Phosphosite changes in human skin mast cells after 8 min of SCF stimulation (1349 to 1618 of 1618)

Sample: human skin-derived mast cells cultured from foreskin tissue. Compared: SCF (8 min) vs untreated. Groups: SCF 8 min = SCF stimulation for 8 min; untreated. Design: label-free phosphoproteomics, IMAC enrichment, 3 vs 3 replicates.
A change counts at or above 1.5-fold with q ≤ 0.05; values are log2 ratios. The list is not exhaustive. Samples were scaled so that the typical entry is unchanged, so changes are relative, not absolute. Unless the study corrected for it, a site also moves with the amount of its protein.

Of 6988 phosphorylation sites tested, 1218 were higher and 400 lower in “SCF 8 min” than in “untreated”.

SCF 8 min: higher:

| gene name | site | protein id | log2 fold change | q |
| --- | --- | --- | --- | --- |
| OFD1 | S774 | O75665 | +1.2 | 0.01 |
| GPATCH8 | S1009 | Q9UKJ3 | +1.2 | 0.03 |
| PLEKHF2 | S16 | Q9H8W4 | +1.2 | 0.04 |
| CHAMP1 | S308 | Q96JM3 | +1.2 | 0.02 |
| ZC3HAV1 | S284 | Q7Z2W4 | +1.2 | 0.002 |
| PI4K2A | S462 | Q9BTU6 | +1.2 | 0.02 |
| KANK2 | S19 | Q63ZY3 | +1.2 | 0.02 |
| ARHGAP6 | T821 | O43182 | +1.2 | 0.03 |
| FCER1G | S69 | P30273 | +1.2 | 0.003 |
| TDRD7 | S319 | Q8NHU6 | +1.2 | 0.01 |
| GAB2 | S210 | Q9UQC2 | +1.2 | 0.04 |
| LMO7 | S116 | Q8WWI1 | +1.2 | 0.01 |
| DDX3Y | S592 | O15523 | +1.2 | 0.01 |
| SETD1B | S1240 | A0A0A0MQV9 | +1.2 | 0.05 |
| ATP11B | S1154 | Q9Y2G3 | +1.2 | 0.03 |
| ARHGAP6 | S820 | O43182 | +1.2 | 0.008 |
| CCM2 | S287 | Q9BSQ5 | +1.2 | 0.04 |
| RASAL3 | S51 | Q86YV0 | +1.2 | 0.009 |
| AHNAK | T4100 | Q09666 | +1.2 | 0.005 |
| CCM2 | S393 | Q9BSQ5 | +1.2 | 0.02 |
| TCF20 | S1322 | Q9UGU0 | +1.2 | 0.02 |
| P2RX1 | S388 | P51575 | +1.1 | 0.01 |
| SEC22B | S137 | O75396 | +1.1 | 0.006 |
| SIGLEC6 | Y446 | O43699 | +1.1 | 0.01 |
| MSL2 | S447 | Q9HCI7 | +1.1 | 0.02 |
| ZC3H11B/ZC3H11A | S759 | A0A1B0GTU1 | +1.1 | 0.01 |
| LAT2 | Y136 | Q9GZY6 | +1.1 | 0.02 |
| NFKB1 | S907 | P19838 | +1.1 | 0.02 |
| AHNAK2 | S260 | Q8IVF2 | +1.1 | 0.007 |
| CCDC6 | S367 | Q16204 | +1.1 | 0.02 |
| YAF2 | S57 | Q8IY57 | +1.1 | 0.006 |
| MAP4K1 | S421 | Q92918 | +1.1 | 0.008 |
| DHCR7 | S14 | Q9UBM7 | +1.1 | 0.01 |
| SYMPK | T1257 | Q92797 | +1.1 | 0.003 |
| VAMP8 | S18 | Q9BV40 | +1.1 | 0.02 |
| IRS2 | S391 | Q9Y4H2 | +1.1 | 0.05 |
| SHARPIN | S165 | Q9H0F6 | +1.1 | 0.008 |
| BLTP1 | T3996 | Q2LD37 | +1.1 | 0.02 |
| GIT2 | S614 | Q14161 | +1.1 | 0.04 |
| ARPC1B | S311 | O15143 | +1.1 | 0.02 |
| RAP1GAP2 | S9 | Q684P5 | +1.1 | 0.005 |
| RFC1 | S156 | P35251 | +1.1 | 0.005 |
| RAB37 | S19 | Q96AX2 | +1.1 | 0.01 |
| FCHO1 | S585 | O14526 | +1.1 | 0.02 |
| GRAP2 | S164 | O75791 | +1.1 | 0.01 |
| GIGYF2 | T382 | Q6Y7W6 | +1.1 | 0.02 |
| EVI2B | S268 | P34910 | +1.1 | 0.02 |
| HSPB1 | S82 | P04792 | +1.1 | 0.005 |
| MYO9B | T1346 | Q13459 | +1.1 | 0.008 |
| ATF2 | T69 | P15336 | +1.1 | 0.02 |
| AKAP12 | S612 | Q02952 | +1.1 | 0.004 |
| ZNF777 | S47 | Q9ULD5 | +1.1 | 0.02 |
| RB1 | T373 | P06400 | +1.1 | 0.005 |
| ARHGEF6 | S684 | Q15052 | +1.1 | 0.005 |
| OSBPL8 | S65 | Q9BZF1 | +1.1 | 0.04 |
| BOD1L1 | S1077 | Q8NFC6 | +1.1 | 0.02 |
| AHNAK | S5589 | Q09666 | +1.1 | 0.03 |
| TMBIM1 | S83 | Q969X1 | +1.1 | 0.006 |
| ACTB/ACTG1/ACTC1/… | S33 | P60709 | +1.1 | 0.004 |
| SPN | S291 | P16150 | +1.1 | 0.006 |
| COPB2 | S859 | P35606 | +1.1 | 0.009 |
| STK10 | S20 | O94804 | +1.1 | 0.03 |
| CCDC88B | S436 | A6NC98 | +1.1 | 0.05 |
| PNN | S690 | Q9H307 | +1.1 | 0.04 |
| SRRM2 | S456 | Q9UQ35 | +1.1 | 0.007 |
| CHMP7 | S417 | Q8WUX9 | +1.1 | 0.004 |
| SEC61B | S49 | P60468 | +1.1 | 0.02 |
| MKI67 | S374 | P46013 | +1.1 | 0.05 |
| IRS2 | S620 | Q9Y4H2 | +1.1 | 0.01 |
| BIN2 | S422 | A0A0A0MT10 | +1.1 | 0.02 |
| ANKRD27 | T1023 | Q96NW4 | +1.1 | 0.03 |
| SMCR8 | S417 | Q8TEV9 | +1.1 | 0.02 |
| AHNAK | S5400 | Q09666 | +1.1 | 0.007 |
| ARL3 | S5 | P36405 | +1.1 | 0.04 |
| RPRD2 | S485 | Q5VT52 | +1.0 | 0.02 |
| PAK1 | S144 | Q13153 | +1.0 | 0.005 |
| ZNF516 | S116 | Q92618 | +1.0 | 0.03 |
| ZEB2 | S647 | O60315 | +1.0 | 0.01 |
| TNIK | S720 | Q9UKE5 | +1.0 | 0.04 |
| ZFC3H1 | S352 | O60293 | +1.0 | 0.01 |
| NFIC | S323 | P08651 | +1.0 | 0.008 |
| RAPGEF6 | S230 | Q8TEU7 | +1.0 | 0.04 |
| KMT2D | S654 | O14686 | +1.0 | 0.04 |
| BCL9L | T957 | Q86UU0 | +1.0 | 0.02 |
| ABCC4 | S668 | O15439 | +1.0 | 0.01 |
| AHNAK | S5641 | Q09666 | +1.0 | 0.02 |
| HERC1 | S2720 | Q15751 | +1.0 | 0.01 |
| SLC4A2 | S243 | P04920 | +1.0 | 0.007 |
| HCFC1 | S1507 | P51610 | +1.0 | 0.04 |
| RASAL3 | S841 | Q86YV0 | +1.0 | 0.02 |
| PPP3CB | S471 | P16298 | +1.0 | 0.02 |
| PALM2AKAP2 | S624 | Q9Y2D5 | +1.0 | 0.004 |
| FUNDC2 | S151 | Q9BWH2 | +1.0 | 0.01 |
| PNPO | S241 | Q9NVS9 | +1.0 | 0.01 |
| CARMIL1 | S968 | Q5VZK9 | +1.0 | 0.01 |
| ARHGAP30 | S996 | Q7Z6I6 | +1.0 | 0.04 |
| KIT | Y936 | P10721 | +1.0 | 0.01 |
| TMX1 | S270 | Q9H3N1 | +1.0 | 0.02 |
| HIRIP3 | S370 | Q9BW71 | +1.0 | 0.02 |
| ZFYVE26 | S1764 | Q68DK2 | +1.0 | 0.02 |
| MKI67 | S2344 | P46013 | +1.0 | 0.03 |
| DOCK5 | S1802 | Q9H7D0 | +1.0 | 0.01 |
| VDAC1 | S104 | P21796 | +1.0 | 0.02 |
| RNF34 | S254 | Q969K3 | +1.0 | 0.03 |
| JADE1 | S743 | Q6IE81 | +1.0 | 0.04 |
| TRAF4 | S426 | Q9BUZ4 | +1.0 | 0.02 |
| LAX1 | S118 | Q8IWV1 | +1.0 | 0.02 |
| TBC1D4 | S569 | O60343 | +1.0 | 0.04 |
| MAP4K5 | S433 | Q9Y4K4 | +1.0 | 0.04 |
| MAP3K2 | S331 | Q9Y2U5 | +1.0 | 0.02 |
| ZNF592 | S334 | Q92610 | +1.0 | 0.02 |
| PDCD4 | S76 | Q53EL6 | +1.0 | 0.01 |
| NUMA1 | T2000 | Q14980 | +1.0 | 0.02 |
| CASS4 | S305 | Q9NQ75 | +1.0 | 0.03 |
| RBL2 | S1068 | Q08999 | +1.0 | 0.03 |
| PGRMC1 | S57 | O00264 | +1.0 | 0.02 |
| SIGLEC7 | S441 | Q9Y286 | +1.0 | 0.02 |
| PHF2 | S681 | O75151 | +1.0 | 0.02 |
| CCNYL1/CCNY | S88 | Q8N7R7 | +1.0 | 0.04 |
| NDRG2 | T330 | Q9UN36 | +1.0 | 0.009 |
| PGAM1 | S118 | P18669 | +1.0 | 0.02 |
| ANKRD11 | S1792 | Q6UB99 | +1.0 | 0.006 |
| BCL9L | S25 | Q86UU0 | +1.0 | 0.02 |
| ATF2 | S112 | P15336 | +1.0 | 0.02 |
| SCAF4 | S154 | O95104 | +0.9 | 0.01 |
| EEF2K | S18 | O00418 | +0.9 | 0.02 |
| DNM1L | S616 | O00429 | +0.9 | 0.03 |
| RASSF5 | S260 | Q8WWW0 | +0.9 | 0.03 |
| INCENP | S263 | Q9NQS7 | +0.9 | 0.03 |
| NOL4L | S400 | Q96MY1 | +0.9 | 0.02 |
| DAG1 | T790 | Q14118 | +0.9 | 0.009 |
| DAPK2 | S299 | Q9UIK4 | +0.9 | 0.05 |
| DOCK7 | S1306 | Q96N67 | +0.9 | 0.01 |
| CFL2 | S24 and/or T25 | Q9Y281 | +0.9 | 0.04 |
| PCYT1A | S347 | P49585 | +0.9 | 0.009 |
| SRRM2 | S2382 | Q9UQ35 | +0.9 | 0.02 |
| CASS4 | S165 | Q9NQ75 | +0.9 | 0.03 |
| NSUN5 | S327 | Q96P11 | +0.9 | 0.05 |
| EIF2AK4 | T667 | Q9P2K8 | +0.9 | 0.03 |
| RABGAP1L | S119 | A0A0C4DG54 | +0.9 | 0.008 |
| F2RL3 | S382 | Q96RI0 | +0.9 | 0.02 |
| SENP3 | S212 | Q9H4L4 | +0.9 | 0.008 |
| SYMPK | S494 | Q92797 | +0.9 | 0.02 |
| NSF | S207 | P46459 | +0.9 | 0.02 |
| SLC44A1 | S652 | Q8WWI5 | +0.9 | 0.04 |
| ACD | S349 | Q96AP0 | +0.9 | 0.04 |
| MAP4K5 | S335 | Q9Y4K4 | +0.9 | 0.02 |
| VIM | S42 | P08670 | +0.9 | 0.02 |
| TAOK3 | S324 | Q9H2K8 | +0.9 | 0.04 |
| FCHO2 | T453 | Q0JRZ9 | +0.9 | 0.02 |
| DNPH1 | S169 | O43598 | +0.9 | 0.01 |
| SIPA1L1 | S1549 | O43166 | +0.9 | 0.05 |
| TPD52L2 | S12 | O43399 | +0.9 | 0.02 |
| ITPRID2 | S1161 | P28290 | +0.9 | 0.04 |
| C2CD5 | S260 | Q86YS7 | +0.9 | 0.01 |
| CBLB | S700 | H0Y3L9 | +0.9 | 0.04 |
| USP5 | S783 | P45974 | +0.9 | 0.02 |
| RB1CC1 | S222 | Q8TDY2 | +0.9 | 0.04 |
| SRSF5 | S253 | Q13243 | +0.9 | 0.04 |
| ZRANB2 | S120 | O95218 | +0.9 | 0.03 |
| AHNAK2 | S851 | Q8IVF2 | +0.9 | 0.008 |
| PHF8 | S880 | Q9UPP1 | +0.9 | 0.02 |
| EPB41L1 | S437 | Q9H4G0 | +0.9 | 0.02 |
| YTHDC1 | S308 | Q96MU7 | +0.9 | 0.02 |
| YWHAE | S210 | P62258 | +0.9 | 0.05 |
| AHNAK2 | S1172 | Q8IVF2 | +0.9 | 0.02 |
| NHSL3 | S409 | Q9P206 | +0.9 | 0.04 |
| TUBA3C/TUBA1B/TUBA4A/… | S158 | P0DPH7 | +0.9 | 0.008 |
| RAP1GAP2 | S613 | Q684P5 | +0.9 | 0.007 |
| RPS6KA3/RPS6KA1 | S227 | P51812 | +0.9 | 0.04 |
| NFATC3 | S1063 | Q12968 | +0.9 | 0.02 |
| COBLL1 | S947 | Q53SF7 | +0.9 | 0.01 |
| SEC16A | S1939 | O15027 | +0.9 | 0.05 |
| PLPP6 | S70 | Q8IY26 | +0.9 | 0.02 |
| BIN2 | S437 | A0A0A0MT10 | +0.9 | 0.01 |
| PLEC | S4386 | Q15149 | +0.9 | 0.02 |
| SPATA2L | S317 | Q8IUW3 | +0.9 | 0.03 |
| ARHGAP4 | S930 | P98171 | +0.9 | 0.04 |
| ARHGEF1 | S863 | Q92888 | +0.9 | 0.01 |
| CDCA5 | S209 | Q96FF9 | +0.9 | 0.05 |
| PSMA5 | S16 | P28066 | +0.9 | 0.03 |
| PQLC1 | S110 | K7ERV4 | +0.9 | 0.05 |
| RAB44 | S131 | Q7Z6P3 | +0.9 | 0.01 |
| KMT2B | S821 | Q9UMN6 | +0.9 | 0.03 |
| PI4KA | S257 | P42356 | +0.9 | 0.01 |
| TBC1D4 | S588 | O60343 | +0.9 | 0.01 |
| NCBP3 | S25 | Q53F19 | +0.9 | 0.02 |
| CCDC6 | S240 | Q16204 | +0.8 | 0.02 |
| LAT2 | S167 | Q9GZY6 | +0.8 | 0.03 |
| RING1 | S38 | Q06587 | +0.8 | 0.04 |
| LARP4B | S498 | Q92615 | +0.8 | 0.02 |
| MGA | S924 | Q8IWI9 | +0.8 | 0.02 |
| REM1 | S18 | O75628 | +0.8 | 0.03 |
| BIN2 | S245 | A0A0A0MT10 | +0.8 | 0.04 |
| KANSL3 | S773 | Q9P2N6 | +0.8 | 0.04 |
| BAZ2A | S1397 | Q9UIF9 | +0.8 | 0.02 |
| ACSL4 | S674 | O60488 | +0.8 | 0.05 |
| XRCC1 | S266 | P18887 | +0.8 | 0.01 |
| AHNAK | S5530 | Q09666 | +0.8 | 0.03 |
| SLC4A1AP | S28 | Q9BWU0 | +0.8 | 0.03 |
| IL4R | S664 | P24394 | +0.8 | 0.04 |
| PANK2 | S189 | Q9BZ23 | +0.8 | 0.02 |
| TAL1 | S122 | P17542 | +0.8 | 0.03 |
| HBP1 | S380 | O60381 | +0.8 | 0.05 |
| RHEX | S49 | Q6ZWK4 | +0.8 | 0.04 |
| PTK2B | S375 | Q14289 | +0.8 | 0.02 |
| GAB3 | S371 | Q8WWW8 | +0.8 | 0.03 |
| PLEKHG3 | S827 | A1L390 | +0.8 | 0.02 |
| SEPTIN9 | S30 | Q9UHD8 | +0.8 | 0.02 |
| SERINC1 | S361 | Q9NRX5 | +0.8 | 0.03 |
| PDLIM5 | S313 | Q96HC4 | +0.8 | 0.05 |
| RPTOR | S863 | Q8N122 | +0.8 | 0.03 |
| CHAMP1 | S427 | Q96JM3 | +0.8 | 0.05 |
| RPS6KA5 | S628 | O75582 | +0.8 | 0.05 |
| RBM27 | T447 | Q9P2N5 | +0.8 | 0.03 |
| RRAS2 | S186 | P62070 | +0.8 | 0.05 |
| LMNB1 | S23 | P20700 | +0.8 | 0.02 |
| FLNB | S2107 | O75369 | +0.8 | 0.03 |
| INPPL1 | S132 | O15357 | +0.8 | 0.03 |
| PSPC1 | S477 | Q8WXF1 | +0.8 | 0.02 |
| PKN2 | S583 | Q16513 | +0.8 | 0.04 |
| NCOA3 | S694 | Q9Y6Q9 | +0.8 | 0.01 |
| LRCH1 | T568 | Q9Y2L9 | +0.7 | 0.02 |
| LYST | S2264 | Q99698 | +0.7 | 0.04 |
| KIT | S746 | P10721 | +0.7 | 0.03 |
| CAPG | T212 | P40121 | +0.7 | 0.04 |
| COBLL1 | S1070 | Q53SF7 | +0.7 | 0.03 |
| PLEC | S4389 | Q15149 | +0.7 | 0.04 |
| NUMA1 | S271 | Q14980 | +0.7 | 0.03 |
| ZC3HAV1 | T273 | Q7Z2W4 | +0.7 | 0.04 |
| SNX17 | S440 | Q15036 | +0.7 | 0.05 |
| PRRC2C | S2013 | Q9Y520 | +0.7 | 0.05 |
| WIPF1 | S340 | O43516 | +0.7 | 0.01 |
| ATXN2L | S449 | Q8WWM7 | +0.7 | 0.05 |
| CHAMP1 | S436 | Q96JM3 | +0.7 | 0.04 |
| ZC3HAV1 | S275 | Q7Z2W4 | +0.7 | 0.04 |
| TCEA1 | S100 | A0A1W2PPZ5 | +0.7 | 0.01 |
| DIDO1 | S1456 | Q9BTC0 | +0.7 | 0.03 |
| SUGP2 | S773 | Q8IX01 | +0.7 | 0.03 |
| PACS2 | S416 | Q86VP3 | +0.7 | 0.05 |
| SRSF5 | S231 and/or S233 | Q13243 | +0.7 | 0.04 |
| UBA1 | S46 | P22314 | +0.7 | 0.04 |
| COASY | S178 | Q13057 | +0.7 | 0.04 |
| PI4K2A | S51 | Q9BTU6 | +0.7 | 0.04 |
| NOP2 | S732 | P46087 | +0.7 | 0.05 |
| CCDC82 | S220 | Q8N4S0 | +0.7 | 0.05 |
| EFNB1 | S281 | P98172 | +0.7 | 0.02 |
| AFMID | S46 | Q63HM1 | +0.7 | 0.03 |
| ARHGAP30 | S240 | Q7Z6I6 | +0.7 | 0.05 |
| RAB44 | S509 | Q7Z6P3 | +0.7 | 0.02 |
| RAB44 | S339 | Q7Z6P3 | +0.7 | 0.04 |
| IWS1 | S289 | Q96ST2 | +0.7 | 0.03 |
| ZNF687 | S1007 | Q8N1G0 | +0.7 | 0.04 |
| CTTN | T401 | Q14247 | +0.7 | 0.03 |
| PIK3C2B | S155 | O00750 | +0.6 | 0.03 |
| STXBP5 | S902 | Q5T5C0 | +0.6 | 0.04 |
| AHNAK | S3360 | Q09666 | +0.6 | 0.04 |
| SAMD14 | S179 | Q8IZD0 | +0.6 | 0.04 |
| EPB41L1 | S678 | Q9H4G0 | +0.6 | 0.04 |
| PABPN1 | S19 | Q86U42 | +0.6 | 0.02 |
| MAP2 | T1656 | P11137 | +0.6 | 0.02 |
| ARHGAP45 | S578 | Q92619 | +0.6 | 0.04 |
| IQGAP2 | S396 | Q13576 | +0.6 | 0.04 |
| HNRNPA1 | S4 | P09651 | +0.6 | 0.04 |
| PI4KA | S260 | P42356 | +0.6 | 0.05 |
| TMEM233 | S2 | B4DJY2 | +0.6 | 0.04 |
| WAPL | S226 | Q7Z5K2 | +0.6 | 0.02 |
| SPN | S336 | P16150 | +0.6 | 0.04 |
| TRIO | S1724 | O75962 | +0.6 | 0.05 |
| PPM1H | S118 | Q9ULR3 | +0.6 | 0.04 |